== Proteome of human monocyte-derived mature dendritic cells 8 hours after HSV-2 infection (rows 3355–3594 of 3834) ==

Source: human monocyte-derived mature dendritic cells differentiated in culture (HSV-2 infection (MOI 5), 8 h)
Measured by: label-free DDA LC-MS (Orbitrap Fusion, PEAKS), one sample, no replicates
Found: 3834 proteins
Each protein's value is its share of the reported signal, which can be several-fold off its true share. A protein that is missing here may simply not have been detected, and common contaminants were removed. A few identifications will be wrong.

rank,symbol,name,organism,abundance (ppm)
3355,COMMD5,COMM domain-containing protein 5,Homo sapiens,6.9
3356,P2RX4,P2X purinoceptor 4,Homo sapiens,6.9
3357,CRTAP,Cartilage-associated protein,Homo sapiens,6.8
3358,PPP2R5A,Serine/threonine-protein phosphatase 2A 56 kDa regulatory subunit alpha isoform,Homo sapiens,6.8
3359,SYVN1,E3 ubiquitin-protein ligase synoviolin,Homo sapiens,6.8
3360,XRCC4,DNA repair protein XRCC4,Homo sapiens,6.7
3361,AGAP3,"Arf-GAP with GTPase, ANK repeat and PH domain-containing protein 3",Homo sapiens,6.7
3362,UAP1,UDP-N-acetylhexosamine pyrophosphorylase,Homo sapiens,6.7
3363,GLUL,Glutamine synthetase,Homo sapiens,6.7
3364,BNIP2,BCL2/adenovirus E1B 19 kDa protein-interacting protein 2,Homo sapiens,6.7
3365,DPYD,Dihydropyrimidine dehydrogenase [NADP(+)],Homo sapiens,6.7
3366,LMF2,Lipase maturation factor 2,Homo sapiens,6.7
3367,RAB44,Ras-related protein Rab-44,Homo sapiens,6.6
3368,BTAF1,TATA-binding protein-associated factor 172,Homo sapiens,6.6
3369,MCM5,DNA helicase,Homo sapiens,6.6
3370,NUP93,Nuclear pore complex protein Nup93,Homo sapiens,6.5
3371,NUP205,Nuclear pore complex protein Nup205,Homo sapiens,6.5
3372,FBXO7,F-box only protein 7,Homo sapiens,6.5
3373,GGPS1,Geranylgeranyl pyrophosphate synthase,Homo sapiens,6.5
3374,STARD7,"StAR-related lipid transfer protein 7, mitochondrial",Homo sapiens,6.5
3375,COG1,Conserved oligomeric Golgi complex subunit 1,Homo sapiens,6.5
3376,BRD4,Bromodomain-containing protein 4,Homo sapiens,6.5
3377,UBE2E1,Ubiquitin-conjugating enzyme E2 E1,Homo sapiens,6.5
3378,ACAD8,"Isobutyryl-CoA dehydrogenase, mitochondrial",Homo sapiens,6.4
3379,NDUFA11,NADH dehydrogenase [ubiquinone] 1 alpha subcomplex subunit 11,Homo sapiens,6.4
3380,SLC1A4,Neutral amino acid transporter A,Homo sapiens,6.4
3381,GMDS,"GDP-mannose 4,6 dehydratase",Homo sapiens,6.4
3382,PARP9,Protein mono-ADP-ribosyltransferase PARP9,Homo sapiens,6.4
3383,ABI3,ABI gene family member 3,Homo sapiens,6.4
3384,POLR2A,DNA-directed RNA polymerase II subunit RPB1,Homo sapiens,6.4
3385,TMCC3,Transmembrane and coiled-coil domain family 3 isoform CRA_c,Homo sapiens,6.4
3386,ABCB10,"ATP-binding cassette sub-family B member 10, mitochondrial",Homo sapiens,6.3
3387,PDK3,"[Pyruvate dehydrogenase (acetyl-transferring)] kinase isozyme 3, mitochondrial",Homo sapiens,6.3
3388,PMVK,Phosphomevalonate kinase,Homo sapiens,6.3
3389,NOP2,28S rRNA (cytosine(4447)-C(5))-methyltransferase,Homo sapiens,6.3
3390,SYMPK,Symplekin,Homo sapiens,6.3
3391,NFS1,Cysteine desulfurase,Homo sapiens,6.3
3392,RNF40,E3 ubiquitin-protein ligase BRE1B,Homo sapiens,6.3
3393,ARL3,ADP-ribosylation factor-like protein 3,Homo sapiens,6.3
3394,TSSC4,Protein TSSC4,Homo sapiens,6.2
3395,THOC5,THO complex subunit 5,Homo sapiens,6.2
3396,ARMC10,Armadillo repeat-containing protein 10,Homo sapiens,6.2
3397,SMAD2,Mothers against decapentaplegic homolog 2,Homo sapiens,6.2
3398,GGA3,ADP-ribosylation factor-binding protein GGA3,Homo sapiens,6.2
3399,FBXO6,F-box only protein 6,Homo sapiens,6.2
3400,NUP35,Nucleoporin NUP35,Homo sapiens,6.2
3401,BRAT1,Integrator complex assembly factor BRAT1,Homo sapiens,6.2
3402,CDKN1B,Cyclin-dependent kinase inhibitor 1B,Homo sapiens,6.2
3403,BLOC1S3,Biogenesis of lysosome-related organelles complex 1 subunit 3,Homo sapiens,6.2
3404,SRPK1,SRSF protein kinase 1,Homo sapiens,6.2
3405,GATM,"Glycine amidinotransferase, mitochondrial",Homo sapiens,6.2
3406,MRPS23,Small ribosomal subunit protein mS23,Homo sapiens,6.1
3407,POTEJ,POTE ankyrin domain family member J,Homo sapiens,6.1
3408,BRAP,BRCA1-associated protein,Homo sapiens,6.1
3409,UL32,Packaging protein UL32,Human herpesvirus 1,6.1
3410,PPIG,Peptidyl-prolyl cis-trans isomerase G,Homo sapiens,6
3411,CDK12,Cyclin-dependent kinase 12,Homo sapiens,6
3412,SRR,Serine racemase,Homo sapiens,6
3413,ELMSAN1,ELM2 and SANT domain-containing protein 1,Homo sapiens,6
3414,SELENOO,Selenoprotein O,Homo sapiens,6
3415,MRPL13,Large ribosomal subunit protein uL13m,Homo sapiens,5.9
3416,LRRC40,Leucine-rich repeat-containing protein 40,Homo sapiens,5.9
3417,TSPAN14,Tetraspanin,Homo sapiens,5.9
3418,OPTN,Optineurin,Homo sapiens,5.9
3419,MARK3,MAP/microtubule affinity-regulating kinase 3,Homo sapiens,5.9
3420,EIF2AK4,eIF-2-alpha kinase GCN2,Homo sapiens,5.9
3421,PFKFB2,"6-phosphofructo-2-kinase/fructose-2,6-bisphosphatase 2",Homo sapiens,5.8
3422,AP5Z1,AP-5 complex subunit zeta-1,Homo sapiens,5.8
3423,CCDC50,Coiled-coil domain-containing protein 50,Homo sapiens,5.8
3424,MTPAP,"Poly(A) RNA polymerase, mitochondrial",Homo sapiens,5.8
3425,PRKAR2B,cAMP-dependent protein kinase type II-beta regulatory subunit,Homo sapiens,5.7
3426,CFP,Properdin,Homo sapiens,5.7
3427,LARP4B,La-related protein 4B,Homo sapiens,5.7
3428,WDR47,WD repeat-containing protein 47,Homo sapiens,5.7
3429,hCG_1984214,HCG1984214 isoform CRA_a,Homo sapiens,5.7
3430,CASP9,Caspase-9,Homo sapiens,5.7
3431,FOXO3,Forkhead box protein O3,Homo sapiens,5.7
3432,AQR,RNA helicase aquarius,Homo sapiens,5.7
3433,STK11IP,Serine/threonine-protein kinase 11-interacting protein,Homo sapiens,5.7
3434,MATK,Tyrosine-protein kinase,Homo sapiens,5.7
3435,TYK2,Tyrosine-protein kinase,Homo sapiens,5.6
3436,CTNND1,Catenin delta-1,Homo sapiens,5.5
3437,ZNF185,Zinc finger protein 185,Homo sapiens,5.5
3438,YME1L1,ATP-dependent zinc metalloprotease YME1L1,Homo sapiens,5.5
3439,NEMF,Ribosome quality control complex subunit NEMF,Homo sapiens,5.5
3440,EXOC8,Exocyst complex component 8,Homo sapiens,5.5
3441,WDR13,WD repeat-containing protein 13,Homo sapiens,5.5
3442,NCBP3,Nuclear cap-binding protein subunit 3,Homo sapiens,5.5
3443,APAF1,Apoptotic protease-activating factor 1,Homo sapiens,5.5
3444,VPS52,Vacuolar protein sorting-associated protein 52 homolog,Homo sapiens,5.4
3445,BORCS5,BLOC-1-related complex subunit 5,Homo sapiens,5.4
3446,NIPBL,Nipped-B-like protein,Homo sapiens,5.4
3447,RBBP5,Retinoblastoma-binding protein 5,Homo sapiens,5.4
3448,PLXNC1,Plexin-C1,Homo sapiens,5.4
3449,SMCHD1,Structural maintenance of chromosomes flexible hinge domain-containing protein 1,Homo sapiens,5.4
3450,CBLB,E3 ubiquitin-protein ligase CBL-B,Homo sapiens,5.4
3451,PRCC,Proline-rich protein PRCC,Homo sapiens,5.4
3452,WDR41,WD repeat-containing protein 41,Homo sapiens,5.4
3453,THBS1,Thrombospondin-1,Homo sapiens,5.3
3454,ARFGAP3,ADP-ribosylation factor GTPase-activating protein 3,Homo sapiens,5.3
3455,POLDIP2,Polymerase delta-interacting protein 2,Homo sapiens,5.3
3456,RNF31,E3 ubiquitin-protein ligase RNF31,Homo sapiens,5.3
3457,TIMM10B,Mitochondrial import inner membrane translocase subunit Tim10 B,Homo sapiens,5.3
3458,AAAS,Aladin,Homo sapiens,5.3
3459,APOD,Apolipoprotein D,Homo sapiens,5.2
3460,UBAP1,Ubiquitin-associated protein 1,Homo sapiens,5.2
3461,ADCY7,Adenylate cyclase type 7,Homo sapiens,5.2
3462,P3H1,Prolyl 3-hydroxylase 1,Homo sapiens,5.2
3463,PPFIBP1,Liprin-beta-1,Homo sapiens,5.2
3464,GTF2E1,General transcription factor IIE subunit 1,Homo sapiens,5.2
3465,DMXL2,DmX-like protein 2,Homo sapiens,5.1
3466,INIP,SOSS complex subunit C,Homo sapiens,5.1
3467,BIRC3,Baculoviral IAP repeat-containing protein 3,Homo sapiens,5.1
3468,MRPS27,Small ribosomal subunit protein mS27,Homo sapiens,5.1
3469,SIL1,Nucleotide exchange factor SIL1,Homo sapiens,5.1
3470,KIF13A,Kinesin-like protein KIF13A,Homo sapiens,5.1
3471,TRIM33,E3 ubiquitin-protein ligase TRIM33,Homo sapiens,5.1
3472,TUBGCP3,Gamma-tubulin complex component 3,Homo sapiens,5.1
3473,TSC2,Tuberin,Homo sapiens,5.1
3474,GBP4,Guanylate-binding protein 4,Homo sapiens,5.1
3475,BPNT2,"Golgi-resident adenosine 3',5'-bisphosphate 3'-phosphatase",Homo sapiens,5.1
3476,RANBP6,Ran-binding protein 6,Homo sapiens,5.1
3477,TOR2A,Torsin-2A,Homo sapiens,5
3478,ARL6IP4,ADP-ribosylation factor-like protein 6-interacting protein 4,Homo sapiens,5
3479,MRPL9,Large ribosomal subunit protein bL9m,Homo sapiens,5
3480,GOLGB1,Golgin subfamily B member 1,Homo sapiens,5
3481,LAIR1,Leukocyte-associated immunoglobulin-like receptor 1,Homo sapiens,5
3482,TRAPPC6B,Trafficking protein particle complex subunit 6B,Homo sapiens,5
3483,HAT1,Histone acetyltransferase type B catalytic subunit,Homo sapiens,5
3484,CRELD1,Protein disulfide isomerase CRELD1,Homo sapiens,5
3485,TNIK,TRAF2 and NCK-interacting protein kinase,Homo sapiens,5
3486,TPM1,Tropomyosin alpha-1 chain,Homo sapiens,5
3487,SNX30,Sorting nexin-30,Homo sapiens,5
3488,REEP3,Receptor expression-enhancing protein 3,Homo sapiens,5
3489,IRAK4,Interleukin-1 receptor-associated kinase 4,Homo sapiens,5
3490,MX1,Interferon-induced GTP-binding protein Mx1,Homo sapiens,5
3491,TMF1,TATA element modulatory factor,Homo sapiens,5
3492,PLEKHA2,Pleckstrin homology domain-containing family A member 2,Homo sapiens,4.9
3493,DOCK7,Dedicator of cytokinesis protein 7,Homo sapiens,4.9
3494,ICOSLG,ICOS ligand,Homo sapiens,4.9
3495,ADD3,Gamma-adducin,Homo sapiens,4.8
3496,PI4K2B,Phosphatidylinositol 4-kinase type 2-beta,Homo sapiens,4.8
3497,DDX21,Nucleolar RNA helicase 2,Homo sapiens,4.8
3498,HSH2D,Hematopoietic SH2 domain-containing protein,Homo sapiens,4.8
3499,COG3,Conserved oligomeric Golgi complex subunit 3,Homo sapiens,4.8
3500,TBC1D1,TBC1 domain family member 1,Homo sapiens,4.8
3501,MRPL3,39S ribosomal protein L3 mitochondrial,Homo sapiens,4.8
3502,GFM2,"Ribosome-releasing factor 2, mitochondrial",Homo sapiens,4.7
3503,IPO4,Importin-4,Homo sapiens,4.7
3504,TRAPPC9,Trafficking protein particle complex subunit 9,Homo sapiens,4.7
3505,VPS53,Vacuolar protein sorting-associated protein 53 homolog,Homo sapiens,4.7
3506,USP19,Ubiquitin carboxyl-terminal hydrolase 19,Homo sapiens,4.7
3507,WDR33,pre-mRNA 3' end processing protein WDR33,Homo sapiens,4.7
3508,NISCH,Nischarin,Homo sapiens,4.7
3509,LARP4,La-related protein 4,Homo sapiens,4.7
3510,RASA2,Ras GTPase-activating protein 2,Homo sapiens,4.7
3511,TLR8,Toll-like receptor 8,Homo sapiens,4.6
3512,FADD,FAS-associated death domain protein,Homo sapiens,4.6
3513,SPRYD4,SPRY domain-containing protein 4,Homo sapiens,4.6
3514,DCAF7,DDB1- and CUL4-associated factor 7,Homo sapiens,4.6
3515,LNPK,Endoplasmic reticulum junction formation protein lunapark,Homo sapiens,4.6
3516,ERI3,ERI1 exoribonuclease 3,Homo sapiens,4.6
3517,POGZ,Pogo transposable element with ZNF domain,Homo sapiens,4.6
3518,LYRM7,Complex III assembly factor LYRM7,Homo sapiens,4.6
3519,COG2,Conserved oligomeric Golgi complex subunit 2,Homo sapiens,4.5
3520,FAM219B,Protein FAM219B,Homo sapiens,4.5
3521,PCCA,"Propionyl-CoA carboxylase alpha chain, mitochondrial",Homo sapiens,4.5
3522,RNF20,E3 ubiquitin-protein ligase BRE1A,Homo sapiens,4.5
3523,ARFRP1,ADP-ribosylation factor-related protein 1,Homo sapiens,4.5
3524,DNTTIP1,Deoxynucleotidyltransferase terminal-interacting protein 1,Homo sapiens,4.5
3525,AKAP9,A-kinase anchor protein 9,Homo sapiens,4.5
3526,PAF1,RNA polymerase II-associated factor 1 homolog,Homo sapiens,4.5
3527,MRPL19,Large ribosomal subunit protein bL19m,Homo sapiens,4.5
3528,PPAT,Amidophosphoribosyltransferase,Homo sapiens,4.5
3529,SOWAHC,Ankyrin repeat domain-containing protein SOWAHC,Homo sapiens,4.5
3530,CDKN1A,Cyclin-dependent kinase inhibitor 1,Homo sapiens,4.5
3531,SCAMP4,Secretory carrier-associated membrane protein 4,Homo sapiens,4.4
3532,DNAJC2,DnaJ homolog subfamily C member 2,Homo sapiens,4.4
3533,PPIL3,Peptidyl-prolyl cis-trans isomerase,Homo sapiens,4.4
3534,DNMT1,DNA (cytosine-5)-methyltransferase 1,Homo sapiens,4.4
3535,NFYC,Nuclear transcription factor Y subunit gamma,Homo sapiens,4.4
3536,RSRC2,Arginine/serine-rich coiled-coil protein 2,Homo sapiens,4.4
3537,FNTB,Protein farnesyltransferase subunit beta,Homo sapiens,4.4
3538,CTSA,Lysosomal protective protein,Homo sapiens,4.4
3539,RDH13,Retinol dehydrogenase 13,Homo sapiens,4.4
3540,ALG12,"Dol-P-Man:Man(7)GlcNAc(2)-PP-Dol alpha-1,6-mannosyltransferase",Homo sapiens,4.4
3541,STIM2,Stromal interaction molecule 2,Homo sapiens,4.4
3542,GATAD2A,Transcriptional repressor p66-alpha,Homo sapiens,4.4
3543,THOC7,THO complex subunit 7,Homo sapiens,4.4
3544,IPO8,Importin-8,Homo sapiens,4.4
3545,PTCD3,Small ribosomal subunit protein mS39,Homo sapiens,4.3
3546,KDM2A,Lysine-specific demethylase 2A,Homo sapiens,4.3
3547,SLC9A7,Sodium/hydrogen exchanger,Homo sapiens,4.3
3548,PHKA2,"Phosphorylase b kinase regulatory subunit alpha, liver isoform",Homo sapiens,4.3
3549,CSNK1D,Casein kinase I isoform delta,Homo sapiens,4.3
3550,SOCS2,Suppressor of cytokine signaling 2,Homo sapiens,4.3
3551,SMG8,Nonsense-mediated mRNA decay factor SMG8,Homo sapiens,4.2
3552,PPT1,Palmitoyl-protein thioesterase 1,Homo sapiens,4.2
3553,RNF14,E3 ubiquitin-protein ligase RNF14,Homo sapiens,4.2
3554,SPATS2,Spermatogenesis-associated serine-rich protein 2,Homo sapiens,4.2
3555,TNS3,Tensin-3,Homo sapiens,4.2
3556,KCMF1,E3 ubiquitin-protein ligase KCMF1,Homo sapiens,4.2
3557,ZNF638,Zinc finger protein 638,Homo sapiens,4.2
3558,ARAP2,"Arf-GAP with Rho-GAP domain, ANK repeat and PH domain-containing protein 2",Homo sapiens,4.1
3559,ARMCX3,Armadillo repeat-containing X-linked protein 3,Homo sapiens,4.1
3560,CNOT11,CCR4-NOT transcription complex subunit 11,Homo sapiens,4.1
3561,NRBF2,Nuclear receptor-binding factor 2,Homo sapiens,4.1
3562,PLD2,Phospholipase D2,Homo sapiens,4.1
3563,SPAG7,Sperm-associated antigen 7,Homo sapiens,4.1
3564,EIF2B4,Translation initiation factor eIF-2B subunit delta,Homo sapiens,4.1
3565,DYNC1I1,Cytoplasmic dynein 1 intermediate chain 1,Homo sapiens,4
3566,BZW2,Basic leucine zipper and W2 domain-containing protein 2,Homo sapiens,4
3567,POLD1,DNA polymerase,Homo sapiens,4
3568,INPP5B,"Type II inositol 1,4,5-trisphosphate 5-phosphatase",Homo sapiens,4
3569,MRPL1,Large ribosomal subunit protein uL1m,Homo sapiens,4
3570,FARP2,"FERM, ARHGEF and pleckstrin domain-containing protein 2",Homo sapiens,4
3571,FAM117A,Protein FAM117A,Homo sapiens,4
3572,PRMT9,Protein arginine N-methyltransferase 9,Homo sapiens,4
3573,WAC,WW domain-containing adapter protein with coiled-coil,Homo sapiens,3.9
3574,CNOT4,CCR4-NOT transcription complex subunit 4,Homo sapiens,3.9
3575,SEPSECS,O-phosphoseryl-tRNA(Sec) selenium transferase,Homo sapiens,3.9
3576,SLC4A1AP,Kanadaptin,Homo sapiens,3.9
3577,TRAM1,Translocating chain-associated membrane protein 1,Homo sapiens,3.9
3578,SIPA1,Signal-induced proliferation-associated protein 1,Homo sapiens,3.8
3579,MACF1,Microtubule-actin cross-linking factor 1 isoforms 1/2/3/5,Homo sapiens,3.8
3580,SAMD9,Sterile alpha motif domain-containing protein 9,Homo sapiens,3.8
3581,ISY1,Pre-mRNA-splicing factor ISY1 homolog,Homo sapiens,3.8
3582,TBCC,Tubulin-specific chaperone C,Homo sapiens,3.8
3583,TMEM245,Transmembrane protein 245,Homo sapiens,3.8
3584,ZNF330,Zinc finger protein 330,Homo sapiens,3.8
3585,CC2D1B,Coiled-coil and C2 domain-containing protein 1B,Homo sapiens,3.8
3586,AP5S1,AP-5 complex subunit sigma-1,Homo sapiens,3.7
3587,THOC2,THO complex subunit 2,Homo sapiens,3.7
3588,POP1,Ribonucleases P/MRP protein subunit POP1,Homo sapiens,3.7
3589,INTS7,Integrator complex subunit 7,Homo sapiens,3.7
3590,NHLRC2,NHL repeat-containing protein 2,Homo sapiens,3.7
3591,ACSL5,Long-chain-fatty-acid--CoA ligase 5,Homo sapiens,3.7
3592,MED15,Mediator of RNA polymerase II transcription subunit 15,Homo sapiens,3.7
3593,CDC42EP4,Cdc42 effector protein 4,Homo sapiens,3.7
3594,SNX17,Sorting nexin-17,Homo sapiens,3.6